# Methanococcus maripaludis alaS Alanine--tRNA ligase [P61710]

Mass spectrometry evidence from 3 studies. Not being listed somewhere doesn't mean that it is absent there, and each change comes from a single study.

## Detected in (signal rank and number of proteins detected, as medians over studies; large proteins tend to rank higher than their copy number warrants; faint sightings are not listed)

  cultured cells	#260 of 730 (3 studies, 200 to 340)
  cultured cells (Methanococcus maripaludis with Desulfovibrio vulgaris)	#1100 of 3000 (1 study)

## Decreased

  syntrophic coculture of Methanococcus maripaludis and Desulfovibrio vulgaris | HR2 coculture sample 1000 vs ancestral coculture | 1.7-fold (n=5)